Title: Proteins in neat human urine from the LRRK2 Cohort Consortium Parkinson's disease cohort (rows 1–241 of 2418)

This is biobanked urine from a multi-centre consortium that enrolled healthy controls, people with idiopathic Parkinson's disease, and carriers of the LRRK2 G2019S mutation with or without the disease. Each sample was prepared from a small volume of unprocessed urine and analysed by data-independent mass spectrometry. LRRK2 G2019S is a gain-of-function kinase mutation and a frequent genetic cause of familial Parkinson's disease. Urine proteins come both from filtered plasma and from cells of the kidney and urinary tract.

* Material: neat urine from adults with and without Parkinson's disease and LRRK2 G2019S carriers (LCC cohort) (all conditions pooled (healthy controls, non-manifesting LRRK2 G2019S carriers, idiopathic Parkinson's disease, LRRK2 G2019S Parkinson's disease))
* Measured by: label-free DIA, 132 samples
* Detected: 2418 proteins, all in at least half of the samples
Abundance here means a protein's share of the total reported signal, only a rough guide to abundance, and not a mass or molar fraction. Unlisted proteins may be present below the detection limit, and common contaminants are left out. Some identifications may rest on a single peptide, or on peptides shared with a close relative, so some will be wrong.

1. AMBP (Protein AMBP) [15%]
2. ALB (Albumin) [8.9%]
3. UMOD (Uromodulin) [4.4%]
4. P0DOX7 (Immunoglobulin kappa light chain) [3.9%]
5. PTGDS (Prostaglandin-H2 D-isomerase) [3.6%]
6. APOD (Apolipoprotein D) [3.4%]
7. IGKC (Immunoglobulin kappa constant) [3%]
8. CD59 (CD59 glycoprotein) [2.1%]
9. IGLC3 (Immunoglobulin lambda constant 3) [1.7%]
10. KNG1 (Kininogen-1) [1.7%]
11. SPP1 (Osteopontin) [1.5%]
12. DEFB1 (Beta-defensin 1) [1.4%]
13. ORM1 (Alpha-1-acid glycoprotein 1) [1.3%]
14. UBB (Polyubiquitin-B) [1.3%]
15. IGHG2 (Immunoglobulin heavy constant gamma 2) [1.2%]
16. P0DOX8 (Immunoglobulin lambda-1 light chain) [1.1%]
17. P0DOX5 (Immunoglobulin gamma-1 heavy chain) [1%]
18. PIK3IP1 (Phosphoinositide-3-kinase-interacting protein 1) [0.98%]
19. IGLC7 (Immunoglobulin lambda constant 7) [0.95%]
20. CD44 (CD44 antigen) [0.79%]
21. YIPF3 (Protein YIPF3) [0.69%]
22. B2M (Beta-2-microglobulin) [0.68%]
23. GM2A (Ganglioside GM2 activator) [0.63%]
24. IGKV3-20 (Immunoglobulin kappa variable 3-20) [0.61%]
25. ITIH4 (Inter-alpha-trypsin inhibitor heavy chain H4) [0.59%]
26. F2 (Prothrombin) [0.59%]
27. IGHA2 (Immunoglobulin heavy constant alpha 2) [0.56%]
28. AMY2A (Pancreatic alpha-amylase) [0.55%]
29. HSPG2 (Basement membrane-specific heparan sulfate proteoglycan core protein) [0.53%]
30. IGKV3-15 (Immunoglobulin kappa variable 3-15) [0.5%]
31. VASN (Vasorin) [0.49%]
32. AHSG (Alpha-2-HS-glycoprotein) [0.45%]
33. MASP2 (Mannan-binding lectin serine protease 2) [0.44%]
34. IGHA1 (Immunoglobulin heavy constant alpha 1) [0.42%]
35. TF (Serotransferrin) [0.4%]
36. LRG1 (Leucine-rich alpha-2-glycoprotein) [0.39%]
37. LMAN2 (Vesicular integral-membrane protein VIP36) [0.38%]
38. A1BG (Alpha-1B-glycoprotein) [0.37%]
39. SERPINA1 (Alpha-1-antitrypsin) [0.37%]
40. VMO1 (Vitelline membrane outer layer protein 1 homolog) [0.36%]
41. WFDC2 (WAP four-disulfide core domain protein 2) [0.35%]
42. PGA3 (Pepsin A-3) [0.34%]
43. IGKV2-28/IGKV2D-28 (Immunoglobulin kappa variable 2-28) [0.34%]
44. CD14 (Monocyte differentiation antigen CD14) [0.32%]
45. PIGR (Polymeric immunoglobulin receptor) [0.32%]
46. SHISA5 (Protein shisa-5) [0.31%]
47. AZGP1 (Zinc-alpha-2-glycoprotein) [0.29%]
48. LAIR1 (Leukocyte-associated immunoglobulin-like receptor 1) [0.27%]
49. SECTM1 (Secreted and transmembrane protein 1) [0.27%]
50. GSN (Gelsolin) [0.26%]
51. HPX (Hemopexin) [0.26%]
52. IGKV3D-11/IGKV3-11 (Immunoglobulin kappa variable 3D-11) [0.25%]
53. IL18BP (Interleukin-18-binding protein) [0.25%]
54. ENTPD2 (Ectonucleoside triphosphate diphosphohydrolase 2) [0.25%]
55. SERPING1 (Plasma protease C1 inhibitor) [0.24%]
56. LGALS3BP (Galectin-3-binding protein) [0.24%]
57. PGLYRP1 (Peptidoglycan recognition protein 1) [0.23%]
58. RNASE2 (Non-secretory ribonuclease) [0.23%]
59. CDH1 (Cadherin-1) [0.22%]
60. HBG1 (Hemoglobin subunit gamma-1) [0.22%]
61. ORM2 (Alpha-1-acid glycoprotein 2) [0.22%]
62. PROCR (Endothelial protein C receptor) [0.22%]
63. IGLL1 (Immunoglobulin lambda-like polypeptide 1) [0.22%]
64. IGFBP7 (Insulin-like growth factor-binding protein 7) [0.21%]
65. IGKV2-29 (Immunoglobulin kappa variable 2-29) [0.21%]
66. MUCL1 (Mucin-like protein 1) [0.2%]
67. QPCT (Glutaminyl-peptide cyclotransferase) [0.2%]
68. IGKV4-1 (Immunoglobulin kappa variable 4-1) [0.19%]
69. ACTC1 (Actin, alpha cardiac muscle 1) [0.19%]
70. HBB (Hemoglobin subunit beta) [0.18%]
71. SLURP2/LYNX1 (Secreted Ly-6/uPAR domain-containing protein 2) [0.18%]
72. CD300LG (CMRF35-like molecule 9) [0.18%]
73. RNASE1 (Ribonuclease pancreatic) [0.17%]
74. HAMP (Hepcidin) [0.16%]
75. MMRN1 (Multimerin-1) [0.15%]
76. SLURP1 (Secreted Ly-6/uPAR-related protein 1) [0.15%]
77. SERPINA5 (Plasma serine protease inhibitor) [0.15%]
78. HRC (Sarcoplasmic reticulum histidine-rich calcium-binding protein) [0.14%]
79. CLU (Clusterin) [0.14%]
80. EGF (Pro-epidermal growth factor) [0.14%]
81. C1RL (Complement C1r subcomponent-like protein) [0.13%]
82. AXL (Tyrosine-protein kinase receptor UFO) [0.13%]
83. SH3BGRL3 (SH3 domain-binding glutamic acid-rich-like protein 3) [0.13%]
84. UPF2 (Regulator of nonsense transcripts 2) [0.13%]
85. IQCC (IQ domain-containing protein C) [0.13%]
86. COL6A1 (Collagen alpha-1(VI) chain) [0.12%]
87. CDH13 (Cadherin-13) [0.12%]
88. FAM174A (Membrane protein FAM174A) [0.11%]
89. CORO7 (Coronin-7) [0.11%]
90. SERPINA3 (Alpha-1-antichymotrypsin) [0.11%]
91. DNASE1 (Deoxyribonuclease-1) [0.11%]
92. HBA1 (Hemoglobin subunit alpha) [0.11%]
93. IKBKE (Inhibitor of nuclear factor kappa-B kinase subunit epsilon) [0.11%]
94. JCHAIN (Immunoglobulin J chain) [0.11%]
95. FGA (Fibrinogen alpha chain) [0.11%]
96. S100A9 (Protein S100-A9) [0.1%]
97. RBP4 (Retinol-binding protein 4) [0.1%]
98. SPINK1 (Serine protease inhibitor Kazal-type 1) [0.098%]
99. CD248 (Endosialin) [0.097%]
100. ACP3 (Prostatic acid phosphatase) [0.094%]
101. IGHM (Immunoglobulin heavy constant mu) [0.094%]
102. ROBO4 (Roundabout homolog 4) [0.094%]
103. IGKV3D-20 (Immunoglobulin kappa variable 3D-20) [0.093%]
104. TBC1D4 (TBC1 domain family member 4) [0.09%]
105. DEFA3 (Neutrophil defensin 3) [0.089%]
106. FN1 (Fibronectin) [0.089%]
107. S100A8 (Protein S100-A8) [0.087%]
108. VGF (Neurosecretory protein VGF) [0.087%]
109. ACVR1B (Activin receptor type-1B) [0.084%]
110. TFF2 (Trefoil factor 2) [0.08%]
111. LYVE1 (Lymphatic vessel endothelial hyaluronic acid receptor 1) [0.078%]
112. CD27 (CD27 antigen) [0.076%]
113. CST3 (Cystatin-C) [0.076%]
114. AMY1A (Alpha-amylase 1) [0.075%]
115. CADM4 (Cell adhesion molecule 4) [0.074%]
116. ANPEP (Aminopeptidase N) [0.071%]
117. APOA2 (Apolipoprotein A-II) [0.071%]
118. FCGR3A (Low affinity immunoglobulin gamma Fc region receptor III-A) [0.07%]
119. NAGLU (Alpha-N-acetylglucosaminidase) [0.069%]
120. NID1 (Nidogen-1) [0.069%]
121. IGLV1-47 (Immunoglobulin lambda variable 1-47) [0.068%]
122. GAA (Lysosomal alpha-glucosidase) [0.067%]
123. APOH (Beta-2-glycoprotein 1) [0.067%]
124. PRSS8 (Prostasin) [0.067%]
125. CAGE1 (Cancer-associated gene 1 protein) [0.067%]
126. IGF2 (Insulin-like growth factor 2) [0.067%]
127. LRP2 (Low-density lipoprotein receptor-related protein 2) [0.066%]
128. TGFBI (Transforming growth factor-beta-induced protein ig-h3) [0.065%]
129. CD55 (Complement decay-accelerating factor) [0.065%]
130. SCGB1A1 (Uteroglobin) [0.064%]
131. CTSD (Cathepsin D) [0.064%]
132. COL1A1 (Collagen alpha-1(I) chain) [0.063%]
133. MXRA8 (Matrix remodeling-associated protein 8) [0.062%]
134. ACTB/ACTG1 (Actin, cytoplasmic 1) [0.062%]
135. INAFM2 (Putative transmembrane protein INAFM2) [0.062%]
136. PI16 (Peptidase inhibitor 16) [0.062%]
137. GUCA2A (Guanylin) [0.062%]
138. CP (Ceruloplasmin) [0.061%]
139. CTSB (Cathepsin B) [0.061%]
140. IGHV3-7 (Immunoglobulin heavy variable 3-7) [0.06%]
141. TWSG1 (Twisted gastrulation protein homolog 1) [0.06%]
142. HAVCR2 (Hepatitis A virus cellular receptor 2) [0.06%]
143. FOLR1 (Folate receptor alpha) [0.059%]
144. ENDOD1 (Endonuclease domain-containing 1 protein) [0.059%]
145. CCDC69 (Coiled-coil domain-containing protein 69) [0.059%]
146. TEC (Tyrosine-protein kinase Tec) [0.059%]
147. IGKV1D-33/IGKV1-33 (Immunoglobulin kappa variable 1D-33) [0.058%]
148. OSCAR (Osteoclast-associated immunoglobulin-like receptor) [0.058%]
149. PSAP (Prosaposin) [0.057%]
150. CDH2 (Cadherin-2) [0.057%]
151. KLK1 (Kallikrein-1) [0.056%]
152. CUBN (Cubilin) [0.056%]
153. FBLN5 (Fibulin-5) [0.056%]
154. CSF1 (Macrophage colony-stimulating factor 1) [0.055%]
155. VTN (Vitronectin) [0.055%]
156. CD300A (CMRF35-like molecule 8) [0.054%]
157. KHSRP (Far upstream element-binding protein 2) [0.054%]
158. PEBP1 (Phosphatidylethanolamine-binding protein 1) [0.054%]
159. MYT1 (Myelin transcription factor 1) [0.053%]
160. CST6 (Cystatin-M) [0.052%]
161. IGHG3 (Immunoglobulin heavy constant gamma 3) [0.052%]
162. SERPINA7 (Thyroxine-binding globulin) [0.051%]
163. THY1 (Thy-1 membrane glycoprotein) [0.051%]
164. S100A6 (Protein S100-A6) [0.05%]
165. CTSC (Dipeptidyl peptidase 1) [0.05%]
166. COL3A1 (Collagen alpha-1(III) chain) [0.05%]
167. CLEC3B (Tetranectin) [0.05%]
168. BRME1 (Break repair meiotic recombinase recruitment factor 1) [0.049%]
169. IGLV3-10 (Immunoglobulin lambda variable 3-10) [0.049%]
170. FBLN2 (Fibulin-2) [0.049%]
171. GC (Vitamin D-binding protein) [0.048%]
172. GLB1 (Beta-galactosidase) [0.048%]
173. SIRPB1 (Signal-regulatory protein beta-1) [0.048%]
174. MT1X (Metallothionein-1X) [0.048%]
175. EFEMP1 (EGF-containing fibulin-like extracellular matrix protein 1) [0.047%]
176. PROZ (Vitamin K-dependent protein Z) [0.047%]
177. CCN5 (CCN family member 5) [0.046%]
178. GRN (Progranulin) [0.046%]
179. VCAM1 (Vascular cell adhesion protein 1) [0.046%]
180. NPC2 (NPC intracellular cholesterol transporter 2) [0.045%]
181. ASAH1 (Acid ceramidase) [0.044%]
182. C4A (Complement C4-A) [0.044%]
183. NUTF2 (Nuclear transport factor 2) [0.044%]
184. ALDOC (Fructose-bisphosphate aldolase C) [0.044%]
185. HNRNPL (Heterogeneous nuclear ribonucleoprotein L) [0.043%]
186. MYOC (Myocilin) [0.043%]
187. LEAP2 (Liver-expressed antimicrobial peptide 2) [0.043%]
188. ZNF25 (Zinc finger protein 25) [0.043%]
189. CPN2 (Carboxypeptidase N subunit 2) [0.043%]
190. HP (Haptoglobin) [0.042%]
191. CCN3 (CCN family member 3) [0.042%]
192. RETN (Resistin) [0.042%]
193. DSC2 (Desmocollin-2) [0.042%]
194. TPP1 (Tripeptidyl-peptidase 1) [0.042%]
195. GAPDH (Glyceraldehyde-3-phosphate dehydrogenase) [0.041%]
196. FXYD2 (Sodium/potassium-transporting ATPase subunit gamma) [0.041%]
197. IGHV3-30/IGHV3-30-5 (Immunoglobulin heavy variable 3-30) [0.041%]
198. WNK1 (Serine/threonine-protein kinase WNK1) [0.041%]
199. IGKV1-12/IGKV1D-12 (Immunoglobulin kappa variable 1-12) [0.041%]
200. GGH (Gamma-glutamyl hydrolase) [0.04%]
201. SH3RF1 (E3 ubiquitin-protein ligase SH3RF1) [0.04%]
202. PGLYRP2 (N-acetylmuramoyl-L-alanine amidase) [0.04%]
203. CDH11 (Cadherin-11) [0.04%]
204. S100A11 (Protein S100-A11) [0.039%]
205. LDHB (L-lactate dehydrogenase B chain) [0.039%]
206. IGHV3-74 (Immunoglobulin heavy variable 3-74) [0.039%]
207. BTD (Biotinidase) [0.039%]
208. LCN2 (Neutrophil gelatinase-associated lipocalin) [0.039%]
209. PGLS (6-phosphogluconolactonase) [0.038%]
210. ACP2 (Lysosomal acid phosphatase) [0.037%]
211. DPP7 (Dipeptidyl peptidase 2) [0.037%]
212. PRNP (Major prion protein) [0.037%]
213. ISLR (Immunoglobulin superfamily containing leucine-rich repeat protein) [0.037%]
214. ARSA (Arylsulfatase A) [0.036%]
215. OGT (UDP-N-acetylglucosamine--peptide N-acetylglucosaminyltransferase 110 kDa subunit) [0.036%]
216. NEGR1 (Neuronal growth regulator 1) [0.036%]
217. IGHV3-73 (Immunoglobulin heavy variable 3-73) [0.036%]
218. NAPSA (Napsin-A) [0.036%]
219. XYLT1 (Xylosyltransferase 1) [0.036%]
220. FBLN1 (Fibulin-1) [0.035%]
221. SOD3 (Extracellular superoxide dismutase [Cu-Zn]) [0.035%]
222. DLK1 (Protein delta homolog 1) [0.035%]
223. PRG2 (Bone marrow proteoglycan) [0.035%]
224. HEG1 (Protein HEG homolog 1) [0.034%]
225. CALM1/CALM2/CALM3 (Calmodulin-1) [0.034%]
226. GNS (N-acetylglucosamine-6-sulfatase) [0.034%]
227. BCAN (Brevican core protein) [0.034%]
228. IGFBP2 (Insulin-like growth factor-binding protein 2) [0.034%]
229. NECTIN2 (Nectin-2) [0.034%]
230. DDX55 (ATP-dependent RNA helicase DDX55) [0.033%]
231. RPL19 (Large ribosomal subunit protein eL19) [0.033%]
232. PCOLCE (Procollagen C-endopeptidase enhancer 1) [0.033%]
233. IGKV3D-15 (Immunoglobulin kappa variable 3D-15) [0.033%]
234. MIEN1 (Migration and invasion enhancer 1) [0.032%]
235. IGKV2-40/IGKV2D-40 (Immunoglobulin kappa variable 2-40) [0.032%]
236. IGLV3-21 (Immunoglobulin lambda variable 3-21) [0.032%]
237. COL6A2 (Collagen alpha-2(VI) chain) [0.032%]
238. DPT (Dermatopontin) [0.031%]
239. IGLV7-43 (Immunoglobulin lambda variable 7-43) [0.031%]
240. BSG (Basigin) [0.031%]
241. SDCBP (Syntenin-1) [0.031%]

Filtered plasma proteins such as AMBP, albumin, immunoglobulin light and heavy chains and kininogen dominate the top of the list. Kidney-derived uromodulin ranks high, as do osteopontin and beta-defensin 1, both of which are made in the kidney. Collection protocols in this cohort were less stringent than in some single-centre studies, and proteins from sex-specific tissues add to the differences between donors.